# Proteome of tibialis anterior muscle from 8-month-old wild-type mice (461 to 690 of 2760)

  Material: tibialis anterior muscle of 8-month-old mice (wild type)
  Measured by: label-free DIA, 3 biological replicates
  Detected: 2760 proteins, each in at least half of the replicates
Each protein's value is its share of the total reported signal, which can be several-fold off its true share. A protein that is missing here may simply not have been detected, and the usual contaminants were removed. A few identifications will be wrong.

| rank | symbol | protein name | share (ppm) | detected in |
| --- | --- | --- | --- | --- |
| 461 | Ahsg | Alpha-2-HS-glycoprotein | 110 | 3/3 |
| 462 | Rpl18 | Large ribosomal subunit protein eL18 | 110 | 3/3 |
| 463 | Mtco1 | Cytochrome c oxidase subunit 1 | 110 | 3/3 |
| 464 | Ran | GTP-binding nuclear protein Ran | 110 | 3/3 |
| 465 | Flna | Filamin-A | 110 | 3/3 |
| 466 | Glrx3 | Glutaredoxin-3 | 110 | 3/3 |
| 467 | Akr1b10 | Aldo-keto reductase family 1, member B10 (aldose reductase) | 110 | 3/3 |
| 468 | Calr | Calreticulin | 110 | 3/3 |
| 469 | Selenbp1 | Methanethiol oxidase | 110 | 3/3 |
| 470 | Rpl8 | Large ribosomal subunit protein uL2 | 110 | 3/3 |
| 471 | Paics | Bifunctional phosphoribosylaminoimidazole carboxylase/phosphoribosylaminoimidazole succinocarboxamide synthetase | 110 | 3/3 |
| 472 | Col5a3 | Collagen type V alpha 3 chain | 110 | 3/3 |
| 473 | Bpgm | Bisphosphoglycerate mutase | 110 | 3/3 |
| 474 | Gmpr | GMP reductase 1 | 110 | 3/3 |
| 475 | Rnh1 | Ribonuclease inhibitor | 110 | 3/3 |
| 476 | Prkaca/Prkacb | cAMP-dependent protein kinase catalytic subunit alpha | 110 | 3/3 |
| 477 | Pcca | Propionyl-CoA carboxylase alpha chain, mitochondrial | 110 | 3/3 |
| 478 | Lrpprc | Leucine-rich PPR motif-containing protein, mitochondrial | 110 | 3/3 |
| 479 | Phpt1 | 14 kDa phosphohistidine phosphatase | 110 | 3/3 |
| 480 | Serpina1b/Serpina1c/Serpina1d/… | Alpha-1-antitrypsin 1-2 | 100 | 3/3 |
| 481 | Pcbp1 | Poly(rC)-binding protein 1 | 100 | 3/3 |
| 482 | Usp5 | Ubiquitin carboxyl-terminal hydrolase 5 | 100 | 3/3 |
| 483 | Cdh13 | Cadherin-13 | 100 | 3/3 |
| 484 | Fam162a | Protein FAM162A | 100 | 3/3 |
| 485 | Psmb1 | Proteasome subunit beta type-1 | 100 | 3/3 |
| 486 | Vcl | Vinculin | 100 | 3/3 |
| 487 | Rps15a | Small ribosomal subunit protein uS8 | 100 | 3/3 |
| 488 | Atl2 | Atlastin-2 | 100 | 3/3 |
| 489 | Stip1 | Stress-induced-phosphoprotein 1 | 100 | 3/3 |
| 490 | Ube2d3/Ube2d2 | Ubiquitin-conjugating enzyme E2 D3 | 100 | 3/3 |
| 491 | Rab1a | Ras-related protein Rab-1A | 100 | 3/3 |
| 492 | Pcmt1 | Protein-L-isoaspartate(D-aspartate) O-methyltransferase | 100 | 3/3 |
| 493 | Rpl30 | Large ribosomal subunit protein eL30 | 100 | 3/3 |
| 494 | Aimp1 | Aminoacyl tRNA synthase complex-interacting multifunctional protein 1 | 99 | 3/3 |
| 495 | Rps26 | Small ribosomal subunit protein eS26 | 99 | 3/3 |
| 496 | Oat | Ornithine aminotransferase, mitochondrial | 99 | 3/3 |
| 497 | Gmpr2/Gmpr | GMP reductase 2 | 99 | 3/3 |
| 498 | Capn1 | Calpain-1 catalytic subunit | 99 | 3/3 |
| 499 | Tuba8 | Tubulin alpha-8 chain | 99 | 3/3 |
| 500 | Dnaja2 | DnaJ homolog subfamily A member 2 | 98 | 3/3 |
| 501 | Pbxip1 | Pre-B-cell leukemia transcription factor-interacting protein 1 | 98 | 3/3 |
| 502 | Mpi | Mannose-6-phosphate isomerase | 98 | 3/3 |
| 503 | Scrn3 | Secernin-3 | 98 | 3/3 |
| 504 | Mcpt4 | Mast cell protease 4 | 98 | 3/3 |
| 505 | Acot2 | Acyl-coenzyme A thioesterase 2, mitochondrial | 97 | 3/3 |
| 506 | Dbi | Acyl-CoA-binding protein | 97 | 3/3 |
| 507 | Rpl31 | Large ribosomal subunit protein eL31 | 97 | 3/3 |
| 508 | Hagh | Hydroxyacylglutathione hydrolase, mitochondrial | 97 | 3/3 |
| 509 | Cd36 | Platelet glycoprotein 4 | 96 | 3/3 |
| 510 | Dmd | Dystrophin | 96 | 3/3 |
| 511 | Synpo2l | Synaptopodin 2-like protein | 96 | 3/3 |
| 512 | Rpl36 | Large ribosomal subunit protein eL36 | 96 | 3/3 |
| 513 | Mif | Macrophage migration inhibitory factor | 95 | 3/3 |
| 514 | Mccc1 | Methylcrotonoyl-CoA carboxylase subunit alpha, mitochondrial | 95 | 3/3 |
| 515 | Ppp3ca | Protein phosphatase 3 catalytic subunit alpha | 94 | 3/3 |
| 516 | Cbr1 | Carbonyl reductase [NADPH] 1 | 94 | 3/3 |
| 517 | Dars1 | Aspartate--tRNA ligase, cytoplasmic | 94 | 3/3 |
| 518 | Tmod1 | Tropomodulin-1 | 94 | 3/3 |
| 519 | Ca2 | Carbonic anhydrase 2 | 93 | 3/3 |
| 520 | Rps18 | Small ribosomal subunit protein uS13 | 93 | 3/3 |
| 521 | Apool | MICOS complex subunit Mic27 | 93 | 3/3 |
| 522 | Col3a1 | Collagen alpha-1(III) chain | 93 | 3/3 |
| 523 | Ndufb8 | NADH dehydrogenase [ubiquinone] 1 beta subcomplex subunit 8, mitochondrial | 93 | 3/3 |
| 524 | Prkar2a | cAMP-dependent protein kinase type II-alpha regulatory subunit | 93 | 3/3 |
| 525 | Rps19 | Small ribosomal subunit protein eS19 | 92 | 3/3 |
| 526 | Akr1b7 | Aldo-keto reductase family 1 member B7 | 92 | 3/3 |
| 527 | Gars1 | Glycine--tRNA ligase | 92 | 3/3 |
| 528 | Rhoc/Rhoa | Rho-related GTP-binding protein RhoC | 92 | 3/3 |
| 529 | Dhdh | Trans-1,2-dihydrobenzene-1,2-diol dehydrogenase | 91 | 3/3 |
| 530 | Psmc6 | 26S proteasome regulatory subunit 10B | 90 | 3/3 |
| 531 | Camk2g | Calcium/calmodulin-dependent protein kinase type II subunit gamma | 90 | 3/3 |
| 532 | Wdr1 | WD repeat-containing protein 1 | 89 | 3/3 |
| 533 | Pgam1 | Phosphoglycerate mutase 1 | 89 | 3/3 |
| 534 | Myh7 | Myosin-7 | 89 | 3/3 |
| 535 | Eprs1 | Bifunctional glutamate/proline--tRNA ligase | 88 | 3/3 |
| 536 | Naxe | NAD(P)H-hydrate epimerase | 88 | 3/3 |
| 537 | Ighg1 | Ig gamma-1 chain C region, membrane-bound form | 88 | 3/3 |
| 538 | Hnrnpa3 | Heterogeneous nuclear ribonucleoprotein A3 | 87 | 3/3 |
| 539 | Rps2 | Small ribosomal subunit protein uS5 | 87 | 3/3 |
| 540 | Rpl35 | Large ribosomal subunit protein uL29 | 87 | 3/3 |
| 541 | Ndufb1 | NADH dehydrogenase [ubiquinone] 1 beta subcomplex subunit 1 | 87 | 3/3 |
| 542 | Dbt | Lipoamide acyltransferase component of branched-chain alpha-keto acid dehydrogenase complex, mitochondrial | 86 | 3/3 |
| 543 | Cox7b | Cytochrome c oxidase subunit 7B, mitochondrial | 86 | 3/3 |
| 544 | Slc37a4 | Solute carrier family 37 (glucose-6-phosphate transporter), member 4 | 86 | 3/3 |
| 545 | Cyb5r1 | NADH-cytochrome b5 reductase 1 | 86 | 3/3 |
| 546 | Hibadh | 3-hydroxyisobutyrate dehydrogenase, mitochondrial | 85 | 3/3 |
| 547 | Anxa5 | Annexin A5 | 85 | 3/3 |
| 548 | Map2k6 | Dual specificity mitogen-activated protein kinase kinase 6 | 85 | 3/3 |
| 549 | Eef1b | Elongation factor 1-beta | 84 | 3/3 |
| 550 | P4hb | Protein disulfide-isomerase | 84 | 3/3 |
| 551 | Prep | Prolyl endopeptidase | 84 | 3/3 |
| 552 | Sdhd | Succinate dehydrogenase [ubiquinone] cytochrome b small subunit, mitochondrial | 83 | 3/3 |
| 553 | C1qbp | Complement component 1 Q subcomponent-binding protein, mitochondrial | 83 | 3/3 |
| 554 | Bag3 | BAG family molecular chaperone regulator 3 | 83 | 3/3 |
| 555 | Tgm2 | Protein-glutamine gamma-glutamyltransferase 2 | 83 | 3/3 |
| 556 | Tubb5 | Tubulin beta-5 chain | 83 | 3/3 |
| 557 | Cct7 | T-complex protein 1 subunit eta | 83 | 3/3 |
| 558 | Pacsin3 | Protein kinase C and casein kinase II substrate protein 3 | 83 | 3/3 |
| 559 | Hrc | Histidine-rich calcium-binding protein | 82 | 3/3 |
| 560 | Rmdn1 | Regulator of microtubule dynamics protein 1 | 82 | 3/3 |
| 561 | Fech | Ferrochelatase, mitochondrial | 82 | 3/3 |
| 562 | Rps12 | Small ribosomal subunit protein eS12 | 81 | 3/3 |
| 563 | Rps3a | Small ribosomal subunit protein eS1 | 81 | 3/3 |
| 564 | Slc16a3 | Monocarboxylate transporter 4 | 81 | 3/3 |
| 565 | Adh5 | Alcohol dehydrogenase class-3 | 80 | 3/3 |
| 566 | Art3 | Ecto-ADP-ribosyltransferase 3 | 80 | 3/3 |
| 567 | Rap1a/Rap1b | Ras-related protein Rap-1A | 80 | 3/3 |
| 568 | Rpl19 | Large ribosomal subunit protein eL19 | 80 | 3/3 |
| 569 | Glud1 | Glutamate dehydrogenase 1, mitochondrial | 79 | 3/3 |
| 570 | Hspb8 | Heat shock protein beta-8 | 79 | 3/3 |
| 571 | Gart | Trifunctional purine biosynthetic protein adenosine-3 | 79 | 3/3 |
| 572 | Rab11b | Ras-related protein Rab-11B | 79 | 3/3 |
| 573 | Actn1 | Alpha-actinin-1 | 79 | 3/3 |
| 574 | Col4a1 | Collagen alpha-1(IV) chain | 79 | 3/3 |
| 575 | Rpl23a | Large ribosomal subunit protein uL23 | 78 | 3/3 |
| 576 | Pon3 | Serum paraoxonase/lactonase 3 | 78 | 3/3 |
| 577 | Psmc3 | 26S proteasome regulatory subunit 6A | 78 | 3/3 |
| 578 | Ces1d | Carboxylesterase 1D | 78 | 3/3 |
| 579 | Speg | Striated muscle-specific serine/threonine-protein kinase | 78 | 3/3 |
| 580 | Asrgl1 | Isoaspartyl peptidase/L-asparaginase | 78 | 3/3 |
| 581 | Rab2a | Ras-related protein Rab-2A | 77 | 3/3 |
| 582 | Gsto1 | Glutathione S-transferase omega-1 | 77 | 3/3 |
| 583 | Ctsb | Cathepsin B | 77 | 3/3 |
| 584 | Letm1 | Mitochondrial proton/calcium exchanger protein | 77 | 3/3 |
| 585 | Nampt | Nicotinamide phosphoribosyltransferase | 77 | 3/3 |
| 586 | Hp | Haptoglobin | 77 | 3/3 |
| 587 | Rps5 | Small ribosomal subunit protein uS7 | 77 | 3/3 |
| 588 | Limch1 | LIM and calponin homology domains-containing protein 1 | 76 | 3/3 |
| 589 | Rpl26 | Large ribosomal subunit protein uL24 | 76 | 3/3 |
| 590 | Ube2m | NEDD8-conjugating enzyme Ubc12 | 76 | 3/3 |
| 591 | Npepps | Puromycin-sensitive aminopeptidase | 76 | 3/3 |
| 592 | Hsd17b8 | (3R)-3-hydroxyacyl-CoA dehydrogenase | 76 | 3/3 |
| 593 | Ethe1 | Persulfide dioxygenase ETHE1, mitochondrial | 76 | 3/3 |
| 594 | Rpl10a | Large ribosomal subunit protein uL1 | 75 | 3/3 |
| 595 | Rpl3l | Large ribosomal subunit protein uL3-like | 75 | 3/3 |
| 596 | Mtnd4 | NADH-ubiquinone oxidoreductase chain 4 | 75 | 3/3 |
| 597 | Rpl11 | Large ribosomal subunit protein uL5 | 74 | 3/3 |
| 598 | Cavin2 | Caveolae-associated protein 2 | 74 | 3/3 |
| 599 | Igha | Immunoglobulin heavy constant alpha | 74 | 3/3 |
| 600 | Rps20 | Small ribosomal subunit protein uS10 | 74 | 3/3 |
| 601 | Gdi1 | Rab GDP dissociation inhibitor alpha | 73 | 3/3 |
| 602 | Apeh | Acylamino-acid-releasing enzyme | 73 | 3/3 |
| 603 | Rplp0 | Large ribosomal subunit protein uL10 | 73 | 3/3 |
| 604 | Igkc | Immunoglobulin kappa constant | 73 | 3/3 |
| 605 | Suclg2 | Succinate--CoA ligase [GDP-forming] subunit beta, mitochondrial | 73 | 3/3 |
| 606 | Rpl12 | Large ribosomal subunit protein uL11 | 73 | 3/3 |
| 607 | Myl10 | Myosin regulatory light chain 10 | 72 | 3/3 |
| 608 | Cdc42 | Cell division control protein 42 homolog | 72 | 3/3 |
| 609 | Serbp1 | SERPINE1 mRNA-binding protein 1 | 72 | 3/3 |
| 610 | Eif4h | Eukaryotic translation initiation factor 4H | 72 | 3/3 |
| 611 | Adipoq | Adiponectin | 72 | 3/3 |
| 612 | Impa1 | Inositol monophosphatase 1 | 72 | 3/3 |
| 613 | Synpo | Synaptopodin | 72 | 3/3 |
| 614 | Stbd1 | Starch-binding domain-containing protein 1 | 71 | 3/3 |
| 615 | Unc45b | Protein unc-45 homolog B | 71 | 3/3 |
| 616 | Dnaja3 | DnaJ homolog subfamily A member 3, mitochondrial | 71 | 3/3 |
| 617 | Canx | Calnexin | 71 | 3/3 |
| 618 | Lamb1 | Laminin subunit beta-1 | 71 | 3/3 |
| 619 | Ddx3y/Ddx3x | ATP-dependent RNA helicase DDX3Y | 71 | 3/3 |
| 620 | Mdp1 | Magnesium-dependent phosphatase 1 | 71 | 3/3 |
| 621 | Tmem11 | Transmembrane protein 11, mitochondrial | 71 | 3/3 |
| 622 | Cap2 | Adenylyl cyclase-associated protein 2 | 71 | 3/3 |
| 623 | Kpnb1 | Importin subunit beta-1 | 70 | 3/3 |
| 624 | Fahd2a | Oxaloacetate tautomerase Fahd2a, mitochondrial | 70 | 3/3 |
| 625 | Rpl17 | Large ribosomal subunit protein uL22 | 70 | 3/3 |
| 626 | Clybl | Citramalyl-CoA lyase, mitochondrial | 70 | 3/3 |
| 627 | Rab7a | Ras-related protein Rab-7a | 70 | 3/3 |
| 628 | Ppib | Peptidyl-prolyl cis-trans isomerase B | 70 | 3/3 |
| 629 | Myl4 | Myosin light chain 4 | 70 | 3/3 |
| 630 | Rps27/Rps27l | Small ribosomal subunit protein eS27 | 70 | 3/3 |
| 631 | Acad12 | Acyl-Coenzyme A dehydrogenase family, member 12 | 70 | 3/3 |
| 632 | Hspa4 | Heat shock 70 kDa protein 4 | 69 | 3/3 |
| 633 | Rars1 | Arginine--tRNA ligase, cytoplasmic | 69 | 3/3 |
| 634 | Txnl1 | Thioredoxin-like protein 1 | 69 | 3/3 |
| 635 | Ube2k | Ubiquitin-conjugating enzyme E2 K | 69 | 3/3 |
| 636 | mt-Nd2 | NADH-ubiquinone oxidoreductase chain 2 | 69 | 3/3 |
| 637 | Uggt1 | UDP-glucose:glycoprotein glucosyltransferase 1 | 69 | 3/3 |
| 638 | Dnpep | Aspartyl aminopeptidase | 69 | 3/3 |
| 639 | Rpl34 | Large ribosomal subunit protein eL34 | 68 | 3/3 |
| 640 | Cct8 | T-complex protein 1 subunit theta | 68 | 3/3 |
| 641 | Psma6 | Proteasome subunit alpha type-6 | 68 | 3/3 |
| 642 | Hibch | 3-hydroxyisobutyryl-CoA hydrolase, mitochondrial | 68 | 3/3 |
| 643 | Msrb3 | Methionine-R-sulfoxide reductase B3, mitochondrial | 67 | 3/3 |
| 644 | Rpl27a | Large ribosomal subunit protein uL15 | 67 | 3/3 |
| 645 | Epdr1 | Mammalian ependymin-related protein 1 | 67 | 3/3 |
| 646 | Hsp90b1 | Endoplasmin | 67 | 3/3 |
| 647 | Aamdc | Mth938 domain-containing protein | 67 | 3/3 |
| 648 | Actr1a/Actr1b | Alpha-centractin | 66 | 3/3 |
| 649 | Pdpr | Pyruvate dehydrogenase phosphatase regulatory subunit, mitochondrial | 66 | 3/3 |
| 650 | Macroh2a2/Macroh2a1 | Core histone macro-H2A.2 | 66 | 3/3 |
| 651 | Usp14 | Ubiquitin carboxyl-terminal hydrolase 14 | 66 | 3/3 |
| 652 | Wars1 | Tryptophan--tRNA ligase, cytoplasmic | 66 | 3/3 |
| 653 | Mtatp8 | ATP synthase F(0) complex subunit 8 | 66 | 3/3 |
| 654 | Hspb7 | Heat shock protein beta-7 | 66 | 3/3 |
| 655 | Prkaa2 | 5'-AMP-activated protein kinase catalytic subunit alpha-2 | 66 | 3/3 |
| 656 | Yars1 | Tyrosine--tRNA ligase, cytoplasmic | 65 | 3/3 |
| 657 | Rpl18a | Large ribosomal subunit protein eL20 | 65 | 3/3 |
| 658 | Prdx4 | Peroxiredoxin-4 | 65 | 2/3 |
| 659 | Hdhd2 | Haloacid dehalogenase-like hydrolase domain-containing protein 2 | 65 | 3/3 |
| 660 | Fgg | Fibrinogen gamma chain | 65 | 3/3 |
| 661 | Gpx3 | Glutathione peroxidase 3 | 64 | 3/3 |
| 662 | C3 | Complement C3 | 64 | 3/3 |
| 663 | Sms | Spermine synthase | 64 | 3/3 |
| 664 | Aldh1a1 | Aldehyde dehydrogenase 1A1 | 64 | 3/3 |
| 665 | Atad1 | Outer mitochondrial transmembrane helix translocase | 64 | 3/3 |
| 666 | Qdpr | Dihydropteridine reductase | 64 | 3/3 |
| 667 | Rpn1 | Dolichyl-diphosphooligosaccharide--protein glycosyltransferase subunit 1 | 63 | 3/3 |
| 668 | Plpbp | Pyridoxal phosphate homeostasis protein | 63 | 3/3 |
| 669 | Ces1c | Carboxylesterase 1C | 63 | 3/3 |
| 670 | Eif3j1/Eif3j2 | Eukaryotic translation initiation factor 3 subunit J-A | 63 | 3/3 |
| 671 | Bphl | Serine hydrolase BPHL | 63 | 3/3 |
| 672 | Dusp3 | Dual specificity protein phosphatase 3 | 63 | 3/3 |
| 673 | Coq7 | NADPH-dependent 3-demethoxyubiquinone 3-hydroxylase, mitochondrial | 63 | 3/3 |
| 674 | Psma1 | Proteasome subunit alpha type-1 | 63 | 3/3 |
| 675 | Sbk2 | Serine/threonine-protein kinase SBK2 | 62 | 3/3 |
| 676 | Fis1 | Mitochondrial fission 1 protein | 62 | 3/3 |
| 677 | Gnai2 | Guanine nucleotide-binding protein G(i) subunit alpha-2 | 62 | 3/3 |
| 678 | Derl1 | Derlin-1 | 62 | 3/3 |
| 679 | Rab1b | Ras-related protein Rab-1B | 62 | 3/3 |
| 680 | Thbs4 | Thrombospondin-4 | 62 | 3/3 |
| 681 | Nit2 | Omega-amidase NIT2 | 62 | 3/3 |
| 682 | Cavin4 | Caveolae-associated protein 4 | 62 | 3/3 |
| 683 | Pdia6 | Protein disulfide-isomerase A6 | 61 | 3/3 |
| 684 | Fga | Fibrinogen alpha chain | 61 | 3/3 |
| 685 | Calu | Calumenin | 61 | 3/3 |
| 686 | Mapk12 | Mitogen-activated protein kinase 12 | 61 | 3/3 |
| 687 | Gpx1 | Glutathione peroxidase 1 | 61 | 3/3 |
| 688 | Ppa1 | Inorganic pyrophosphatase | 61 | 3/3 |
| 689 | Eif4a2 | Eukaryotic initiation factor 4A-II | 61 | 3/3 |
| 690 | Rpl5 | Large ribosomal subunit protein uL18 | 60 | 3/3 |